Os09g0565200 – Os09g0565200 protein in Oryza sativa

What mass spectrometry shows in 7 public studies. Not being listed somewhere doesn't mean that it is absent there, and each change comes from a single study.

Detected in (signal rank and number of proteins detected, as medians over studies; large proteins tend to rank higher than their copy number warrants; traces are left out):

- leaf (Oryza sativa with Schizotetranychus oryzae) | rank 86 of 510 (1 study)
- leaf | rank 350 of 7500 (5 studies, 81 to 1000)
- shoot | rank 540 of 4300 (1 study)
- shoot (Oryza sativa with Rhizoctonia solani) | rank 600 of 4300 (1 study)
- seedling | rank 1700 of 4200 (1 study)
- seed | rank 2300 of 6000 (1 study)

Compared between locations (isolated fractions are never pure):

- seed vs leaf, in Oryza sativa: 2.6× lower (n=3)